== LOC100848610 – Lipocalin/cytosolic fatty-acid binding domain-containing protein in Bos taurus ==

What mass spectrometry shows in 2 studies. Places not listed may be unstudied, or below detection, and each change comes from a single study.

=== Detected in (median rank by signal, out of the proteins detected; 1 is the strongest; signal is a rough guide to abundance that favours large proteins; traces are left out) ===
- kefir (microbial community with Bos taurus)	#14 of 390 (1 study)
- milk	#21 of 400 (1 study)
- yogurt (microbial community with Bos taurus)	#32 of 580 (1 study)
- sour cream (microbial community with Bos taurus)	#43 of 400 (1 study)
- Brie cheese (microbial community with Bos taurus)	#86 of 1400 (1 study)
- cottage cheese (microbial community with Bos taurus)	#98 of 700 (1 study)

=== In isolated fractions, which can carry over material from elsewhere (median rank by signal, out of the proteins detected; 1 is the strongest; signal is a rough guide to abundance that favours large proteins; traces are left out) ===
- infant formula, extracellular vesicles	#12 of 480 (1 study)